== Proteins co-purifying with FLAG-tagged SOCS1 from human HCT116 colorectal cancer cells ==

FLAG-tagged SOCS1 was expressed in HCT116 cells, which carry a transforming level of mutant KRAS G13D, and pulled down with anti-FLAG beads alongside empty-vector controls. SOCS1 dampens cytokine signalling, in part by using its SOCS box to assemble an Elongin B/C-containing ubiquitin ligase.

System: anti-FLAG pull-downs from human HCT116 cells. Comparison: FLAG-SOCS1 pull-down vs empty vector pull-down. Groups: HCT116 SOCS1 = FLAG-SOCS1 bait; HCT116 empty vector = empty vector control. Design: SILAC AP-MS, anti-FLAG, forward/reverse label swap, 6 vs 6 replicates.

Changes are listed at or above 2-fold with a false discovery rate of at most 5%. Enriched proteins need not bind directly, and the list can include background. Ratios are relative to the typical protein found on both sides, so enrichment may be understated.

Of 692 proteins tested, 13 were enriched.

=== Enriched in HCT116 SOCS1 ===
Elongin-C (ELOC): 22x; NFX1-type zinc finger-containing protein 1 (ZNFX1): 14x; Suppressor of cytokine signaling 1 (SOCS1): 12x; Proteasome activator complex subunit 3 (PSME3): 8.7x; Elongin-B (ELOB): 5.4x; BAG family molecular chaperone regulator 2 (BAG2): 3.1x; U6 snRNA-associated Sm-like protein LSm4 (LSM4): 2.6x; Heat shock 70 kDa protein 1A/1B (HSPA1A): 2.4x; Heat shock cognate 71 kDa protein (HSPA8): 2.3x; A-kinase anchor protein 8-like (AKAP8L): 2.2x; Carnitine O-palmitoyltransferase 1, liver isoform (CPT1A): 2.2x; Dolichol-phosphate mannosyltransferase subunit 1 (DPM1): 2.2x; Heat shock protein beta-1 (HSPB1): 2.2x.

Elongin C leads the enriched proteins, with Elongin B also strongly enriched, as expected for SOCS-box binding. ZNFX1 and the proteasome activator PSME3 are prominent additional partners, while HSP70 chaperones and BAG2 are typical of overexpressed baits in general.